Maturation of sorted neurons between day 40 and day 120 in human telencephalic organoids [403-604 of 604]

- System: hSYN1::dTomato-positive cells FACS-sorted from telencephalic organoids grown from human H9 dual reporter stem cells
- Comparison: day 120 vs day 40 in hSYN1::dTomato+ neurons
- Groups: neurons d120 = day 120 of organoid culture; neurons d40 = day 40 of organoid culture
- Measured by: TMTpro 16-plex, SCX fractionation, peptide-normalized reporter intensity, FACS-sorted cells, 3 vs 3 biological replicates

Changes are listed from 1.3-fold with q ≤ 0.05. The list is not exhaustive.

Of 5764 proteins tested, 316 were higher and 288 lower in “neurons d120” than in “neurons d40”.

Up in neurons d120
ZNF853: 1.4×, 3/3 agree; GNAI1: 1.4×, 3/3 agree; ETHE1: 1.4×, 3/3 agree; TSG101: 1.4×, 3/3 agree; UQCR10: 1.4×, 3/3 agree; COPS7A: 1.4×, 3/3 agree; VPS37A: 1.4×, 3/3 agree; CRLF3: 1.4×, 3/3 agree; PFKL: 1.4×, 3/3 agree; TNC: 1.4×, 3/3 agree; DIAPH1: 1.4×, 3/3 agree; PDF: 1.4×, 3/3 agree; ZC2HC1A: 1.4×, 3/3 agree; DNTTIP1: 1.4×, 3/3 agree.
NUDT19: 1.4×, 3/3 agree; SCARB2: 1.4×, 3/3 agree; C8orf82: 1.4×, 3/3 agree; CDKN1B: 1.4×, 3/3 agree; RIOX1: 1.4×, 3/3 agree; QDPR: 1.4×, 3/3 agree; SMYD5: 1.4×, 3/3 agree; SYNGR1: 1.4×, 3/3 agree; ANXA11: 1.4×, 3/3 agree; WDR47: 1.4×, 3/3 agree; PGM1: 1.4×, 3/3 agree; PDE4B: 1.4×, 3/3 agree; GNG12: 1.4×, 3/3 agree; ARHGDIA: 1.4×, 3/3 agree.
CCDC50: 1.4×, 3/3 agree; TIMM8A: 1.4×, 3/3 agree; DPM3: 1.4×, 3/3 agree; DDX47: 1.4×, 3/3 agree; SLC66A2: 1.4×, 3/3 agree; CC2D1A: 1.4×, 3/3 agree; HOPX: 1.4×, 3/3 agree; NAGLU: 1.4×, 3/3 agree; PRDX3: 1.4×, 3/3 agree; CCDC86: 1.4×, 3/3 agree; CLPP: 1.4×, 3/3 agree; HSD17B10: 1.4×, 3/3 agree; NIT2: 1.4×, 3/3 agree; NCK2: 1.4×, 3/3 agree.
IDUA: 1.4×, 3/3 agree; FAM120A: 1.4×, 3/3 agree; CNN3: 1.4×, 3/3 agree; VKORC1: 1.4×, 3/3 agree; DAD1: 1.4×, 3/3 agree; NEDD4L: 1.4×, 3/3 agree; SORBS1: 1.4×, 3/3 agree; TRIM3: 1.4×, 3/3 agree; HMCES: 1.4×, 3/3 agree; GUK1: 1.4×, 3/3 agree; MSN: 1.4×, 3/3 agree; BASP1: 1.4×, 3/3 agree; SLC44A2: 1.4×, 3/3 agree; UIMC1: 1.4×, 3/3 agree.
AGO3: 1.4×, 3/3 agree; NDUFAF3: 1.4×, 3/3 agree; HMGN5: 1.4×, 3/3 agree; PGRMC2: 1.4×, 3/3 agree; PLIN3: 1.4×, 3/3 agree; POLR3D: 1.4×, 3/3 agree; H1-3: 1.4×, 3/3 agree; FMNL2: 1.4×, 3/3 agree; SETMAR: 1.4×, 3/3 agree; TLE5: 1.4×, 3/3 agree; ARHGAP1: 1.4×, 3/3 agree; RFXAP: 1.4×, 3/3 agree; RAB12: 1.4×, 3/3 agree; GSTP1: 1.4×, 3/3 agree.
EARS2: 1.4×, 3/3 agree; CYB5A: 1.4×, 3/3 agree; ARPC5: 1.4×, 3/3 agree; VPS26A: 1.4×, 3/3 agree; NHERF1: 1.4×, 3/3 agree; CLN5: 1.4×, 3/3 agree; ACAD8: 1.4×, 3/3 agree; PGAP1: 1.4×, 3/3 agree; ATP5F1D: 1.4×, 3/3 agree; CFL2: 1.4×, 3/3 agree; FNBP1: 1.3×, 3/3 agree; SMARCA2: 1.3×, 3/3 agree; RAB5B: 1.3×, 3/3 agree; JUN: 1.3×, 3/3 agree.
ARFIP1: 1.3×, 3/3 agree; ATRAID: 1.3×, 3/3 agree; SOX4: 1.3×, 3/3 agree; WARS2: 1.3×, 3/3 agree; WDR1: 1.3×, 3/3 agree; ANXA5: 1.3×, 3/3 agree; ZYX: 1.3×, 3/3 agree; ACAT1: 1.3×, 3/3 agree; ARPC1B: 1.3×, 3/3 agree; ARMC10: 1.3×, 3/3 agree; TMEM192: 1.3×, 3/3 agree; TPM4: 1.3×, 3/3 agree; MTHFD1: 1.3×, 3/3 agree; HADH: 1.3×, 3/3 agree.
FAM136A: 1.3×, 3/3 agree; NME3: 1.3×, 3/3 agree; SLC16A1: 1.3×, 3/3 agree; PPP1R14B: 1.3×, 3/3 agree; PEBP1: 1.3×, 3/3 agree; GMDS: 1.3×, 3/3 agree; CXorf38: 1.3×, 3/3 agree; SCRN1: 1.3×, 3/3 agree; ATP6V1G2: 1.3×, 3/3 agree; FAM133B: 1.3×, 3/3 agree; NDUFAF4: 1.3×, 3/3 agree; ASPH: 1.3×, 3/3 agree; DNPEP: 1.3×, 3/3 agree; LGALS3BP: 1.3×, 3/3 agree.
MAF1: 1.3×, 3/3 agree; TMEM263: 1.3×, 3/3 agree; LAMP1: 1.3×, 3/3 agree.

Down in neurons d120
SCAPER: 1.4×, 3/3 agree; PIP4P2: 1.4×, 3/3 agree; SMARCAD1: 1.4×, 3/3 agree; DRAP1: 1.4×, 3/3 agree; MAGI1: 1.4×, 3/3 agree; ATP5MK: 1.4×, 3/3 agree; LMBRD2: 1.4×, 3/3 agree; MAX: 1.4×, 3/3 agree; NDUFB3: 1.4×, 3/3 agree; RFX3: 1.4×, 3/3 agree; KLHL14: 1.4×, 3/3 agree; CCNT2: 1.4×, 3/3 agree.
CYB5B: 1.4×, 3/3 agree; PSMB6: 1.4×, 3/3 agree; HID1: 1.4×, 3/3 agree; ADARB1: 1.4×, 3/3 agree; WIPF2: 1.4×, 3/3 agree; FKBP8: 1.4×, 3/3 agree; LARS1: 1.4×, 3/3 agree; IDH1: 1.4×, 3/3 agree; SULT4A1: 1.4×, 3/3 agree; EEF1E1: 1.4×, 3/3 agree; MYO5A: 1.4×, 3/3 agree; FAR1: 1.4×, 3/3 agree.
PRMT1: 1.4×, 3/3 agree; PRKACA: 1.4×, 3/3 agree; PCCA: 1.4×, 3/3 agree; SMARCD1: 1.4×, 3/3 agree; EPRS1: 1.4×, 3/3 agree; DAPK3: 1.4×, 3/3 agree; MYT1: 1.4×, 3/3 agree; GPRASP2: 1.4×, 3/3 agree; PROSER1: 1.4×, 3/3 agree; SPTBN1: 1.4×, 3/3 agree; CTNNA2: 1.4×, 3/3 agree; SESTD1: 1.4×, 3/3 agree.
ERG28: 1.4×, 3/3 agree; HS2ST1: 1.4×, 3/3 agree; TUBB3: 1.4×, 3/3 agree; COA7: 1.4×, 3/3 agree; ARMT1: 1.4×, 3/3 agree; ATP6AP2: 1.4×, 3/3 agree; ABAT: 1.4×, 3/3 agree; ENSA: 1.4×, 3/3 agree; MARS1: 1.4×, 3/3 agree; FEN1: 1.4×, 3/3 agree; ANKZF1: 1.4×, 3/3 agree; PSMB4: 1.4×, 3/3 agree.
QARS1: 1.4×, 3/3 agree; BCL11A: 1.3×, 3/3 agree; ZFAND6: 1.3×, 3/3 agree; RMDN1: 1.3×, 3/3 agree; NSD3: 1.3×, 3/3 agree; CYHR1: 1.3×, 3/3 agree; NSDHL: 1.3×, 3/3 agree; BAIAP2: 1.3×, 3/3 agree; ENY2: 1.3×, 3/3 agree; CAMSAP2: 1.3×, 3/3 agree; PPFIA3: 1.3×, 3/3 agree; FNDC3A: 1.3×, 3/3 agree.
MARCHF6: 1.3×, 3/3 agree; AIMP2: 1.3×, 3/3 agree; PREPL: 1.3×, 3/3 agree; NCDN: 1.3×, 3/3 agree; FKBP3: 1.3×, 3/3 agree; GFM1: 1.3×, 3/3 agree; GRIP1: 1.3×, 3/3 agree; SRSF6: 1.3×, 3/3 agree; SLIRP: 1.3×, 3/3 agree; NDUFB10: 1.3×, 3/3 agree; NEMF: 1.3×, 3/3 agree; KIF5A: 1.3×, 3/3 agree.
TXLNG: 1.3×, 3/3 agree; DACH1: 1.3×, 3/3 agree; SUZ12: 1.3×, 3/3 agree; PPM1L: 1.3×, 3/3 agree; PABPC4: 1.3×, 3/3 agree; TBC1D24: 1.3×, 3/3 agree; LRPPRC: 1.3×, 3/3 agree; AGPS: 1.3×, 3/3 agree; VEZT: 1.3×, 3/3 agree; NDUFA8: 1.3×, 3/3 agree; SMARCA4: 1.3×, 3/3 agree; REEP1: 1.3×, 3/3 agree.
XRCC4: 1.3×, 3/3 agree; UBE2G1: 1.3×, 3/3 agree; DNAL1: 1.3×, 3/3 agree.